# Polypeptide N-acetylgalactosaminyltransferase 12 (Galnt12) in Mus musculus

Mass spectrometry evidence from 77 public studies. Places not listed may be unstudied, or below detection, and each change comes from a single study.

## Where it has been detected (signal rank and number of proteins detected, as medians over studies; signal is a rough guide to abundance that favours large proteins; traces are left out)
• proximal colon — rank 560 of 5900 (1 study)
• sublingual gland — rank 520 of 3900 (1 study)
• colon epithelium (Mus musculus with Citrobacter rodentium) — rank 730 of 6300 (1 study)
• intestinal crypts — rank 700 of 3800 (2 studies, 680 to 720)
• colon epithelial cells — rank 870 of 5800 (4 studies, 540 to 1400)
• large intestine — rank 990 of 7300 (1 study)
• intestinal epithelial cells — rank 1100 of 7300 (1 study)
• Paneth cells (Mus musculus with Salmonella enterica) — rank 940 of 4600 (1 study)
• distal colon — rank 1100 of 6000 (1 study)
• Paneth cells — rank 960 of 4600 (1 study)
• gastric epithelial cells — rank 1100 of 4400 (1 study)
• colon (Mus musculus with Citrobacter rodentium) — rank 1400 of 4700 (1 study)
• small intestine epithelium — rank 1400 of 4900 (1 study)
• mini-oocytes — rank 1600 of 6000 (1 study)
• sperm — rank 1400 of 4200 (1 study)
• ileum — rank 1800 of 6100 (1 study)
• full-grown oocytes — rank 1700 of 4200 (1 study)
• colon — rank 1700 of 3900 (9 studies, middle half 1400 to 2000)
• MII oocytes — rank 2200 of 5200 (2 studies, 1700 to 2800)
• late 2-cell embryo — rank 2200 of 5200 (2 studies, 1800 to 2700)
• γδT17 cells — rank 2500 of 6100 (1 study)
• spermatocytes — rank 2700 of 7000 (1 study)
• cecum — rank 2100 of 4200 (1 study)
• late 1-cell embryo — rank 2400 of 5200 (2 studies, 1700 to 3100)
• primary myoblasts — rank 2200 of 4100 (1 study)
• pancreatic islets — rank 3300 of 8400 (3 studies, 3000 to 3700)
• naive CD4+ T cells — rank 2400 of 4500 (1 study)
• oocytes — rank 2300 of 3900 (3 studies, 2100 to 2500)
• activated CD4+ T cells — rank 2600 of 4800 (1 study)
• small intestine — rank 3200 of 6900 (1 study)
• stomach — rank 3500 of 7700 (3 studies, 1900 to 3600)
• splenic red pulp macrophages — rank 3300 of 6400 (1 study)
• CD4+ T cells — rank 3700 of 7400 (3 studies, 3500 to 4300)
• microglia — rank 3700 of 7000 (5 studies, 3000 to 5900)
• T-cell blasts — rank 2900 of 4100 (1 study)
• immortalized bone marrow-derived macrophages — rank 3200 of 5100 (1 study)
• intestine — rank 4000 of 8000 (1 study)
• T cells — rank 3700 of 6800 (2 studies, 3400 to 4000)
• round spermatids — rank 3300 of 5200 (1 study)
• Th2 cells — rank 3900 of 7200 (1 study)
• CD8+ T cells — rank 3900 of 7100 (5 studies, 3500 to 5300)
• MIN6 cells — rank 4500 of 8300 (1 study)
• cultured microglia — rank 4200 of 7000 (1 study)
• cytotoxic T cells — rank 4100 of 6800 (3 studies, 3800 to 4200)
• testis — rank 4900 of 8600 (1 study)
• hepatoma cells — rank 4900 of 8600 (1 study)
• BV-2 cells — rank 4900 of 8100 (1 study)
• thymus — rank 4900 of 8000 (1 study)

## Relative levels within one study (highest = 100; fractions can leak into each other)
• MII oocytes 100, 4-cell embryo 94, late 2-cell embryo 90, late 1-cell embryo 90, down to blastocyst 33
• microglia 100, cultured microglia 33, BV-2 cells 22
• large intestine 100, stomach 45, spleen 28, small intestine 26
• fractions of 4T1 cells: motile vesicles 100, 2800 g pellet 58, blebbisomes 18, large extracellular vesicles 12, down to small extracellular vesicles 9

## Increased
• B cells purified from lymph nodes of adult C57BL/6 mice | anti-CD40 + IL-4 (40 h) vs naive | 2.6× (n=3)
• B cells purified from lymph nodes of adult C57BL/6 mice | anti-IgM + anti-CD40 (40 h) vs naive | 2.5× (n=3)
• B cells purified from lymph nodes of adult C57BL/6 mice | anti-IgM + IL-4 (40 h) vs naive | 2.1× (n=3)
• EpCAM+ colonic epithelial cells sorted from distal colon of C57BL/6 mice | wild-type C. rodentium-attached cells (6 dpi) vs uninfected | 1.5× (n=3)
• EpCAM+ colonic epithelial cells sorted from distal colon of C57BL/6 mice | CRM12 C. rodentium-attached cells (6 dpi) vs uninfected | 1.5× (n=3)
• EpCAM+ colonic epithelial cells sorted from distal colon of C57BL/6 mice | C. rodentium-attached vs non-attached cells, wild-type infection at 6 dpi | 1.4× (n=3)
• EpCAM+ colonic epithelial cells sorted from distal colon of C57BL/6 mice | C. rodentium-attached vs non-attached cells, CRM12 infection at 6 dpi | 1.3× (n=3)
• spleen of C57BL/6J mice | 4 weeks vs 1 week of age | 2.4× (n=10)
• murine T cells | hypoxia vs normoxia, wild type | 1.5× (n=4)

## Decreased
• CD8+ T cells from wild-type mice | CD3/CD28 stimulation for 48 h vs not stimulated, Foxk1 knockout | 2.7× (n=4)
• cecum of adult female C57BL/6J mice | germ-free vs conventional microbiota | 3.5× (n=7)
• allograft tumors of mouse melanoma cells grown in C57BL/6 mice | Ndufs4 knockout vs non-targeting control | 1.4× (n=4)
• sorted male germ cells from mouse testis | round spermatids vs late diplotene spermatocytes | 1.6× (n=3)

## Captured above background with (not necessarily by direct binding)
• acyl-biotin exchange pull-downs from immortalized mouse bone marrow-derived macrophages | hydroxylamine-treated vs no-hydroxylamine control, untreated cells | quantified only in untreated HA+ (n=3)
• acyl-biotin exchange pull-downs from immortalized mouse bone marrow-derived macrophages | hydroxylamine-treated vs no-hydroxylamine control, LPS-stimulated cells | quantified only in LPS HA+ (n=3)

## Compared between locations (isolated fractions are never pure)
• extracellular vesicles from mouse 4T1 breast cancer cells | MoVes vs small EVs | 12× higher (n=3)
• extracellular vesicles from mouse 4T1 breast cancer cells | MoVes vs large EVs | 7× higher (n=3)
• Mus musculus | secretory progenitors and deep crypt secretory cells vs stem cells | 3.9× higher (n=3)
• Mus musculus | distal vs proximal colon epithelium | quantified only in proximal colon (n=4)
• Mus musculus | pDC vs cDC2 | 2.6× higher (n=4)
• Mus musculus T-cell blasts | exosomes vs parental cell lysate | 4× higher (n=3)